== Homo sapiens RASL11A (Ras-like protein family member 11A) [Q6T310] ==

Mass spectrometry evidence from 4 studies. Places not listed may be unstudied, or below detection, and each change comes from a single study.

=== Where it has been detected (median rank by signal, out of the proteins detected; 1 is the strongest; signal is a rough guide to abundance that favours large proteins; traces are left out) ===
- MRC-5 cells | #4100 of 5900 (1 study)
- PANC-1 cells | #5800 of 8600 (1 study)

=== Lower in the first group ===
- vvDD-IL2 vaccinia virus infection vs mock — human PANC-1 pancreatic carcinoma cells — 1.4-fold (n=4)

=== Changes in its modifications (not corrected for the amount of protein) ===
- S217 phosphorylation (Q6T310): 10% serum (10 min) vs untreated — human ML-1 cells — 2.1-fold lower (n=4)